Title: Rattus norvegicus Col4a5 (Collagen type IV alpha 5 chain)

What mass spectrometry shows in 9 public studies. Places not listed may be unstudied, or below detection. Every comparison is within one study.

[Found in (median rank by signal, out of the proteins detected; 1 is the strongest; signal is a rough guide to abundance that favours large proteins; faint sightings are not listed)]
• kidney [no. 1800 of 5100 (3 studies, 1700 to 2900)]
• glomerulus [no. 2500 of 6200 (1 study)]
• kidney tubules [no. 3000 of 5900 (1 study)]
• hippocampus [no. 3200 of 5600 (1 study)]
• lung [no. 4100 of 7600 (2 studies, 1600 to 6600)]
• right atrium [no. 3700 of 5700 (1 study)]
• testis [no. 3800 of 5600 (1 study)]
• bone marrow mesenchymal stromal cells [no. 5000 of 7300 (1 study)]

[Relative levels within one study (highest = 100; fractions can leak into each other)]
• lung 100, kidney 40, testis 27

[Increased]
• MCAO with 14 days reperfusion vs sham, in right cerebral cortex of adult rats: 2.2-fold (n=4)

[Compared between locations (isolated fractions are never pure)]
• lung vs kidney, in Rattus norvegicus: 2.3-fold higher (n=4)